purE (N5-carboxyaminoimidazole ribonucleotide mutase) in Acinetobacter baumannii

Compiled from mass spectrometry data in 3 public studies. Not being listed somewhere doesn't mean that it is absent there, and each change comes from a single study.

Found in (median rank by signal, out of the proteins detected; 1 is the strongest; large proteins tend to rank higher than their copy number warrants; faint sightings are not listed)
- cultured cells	#980 of 1800 (3 studies, 730 to 1000)

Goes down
- Acinetobacter baumannii ATCC 19606 cells; xanthocillin X-resistant mutants vs wild type: 1.6x (n=4)
- cultured Acinetobacter baumannii multi-drug resistant environmental strain AB472 cells grown in LB broth; lyophilized vs flash-frozen cell pellets before bead-beating: 1.8x (n=5)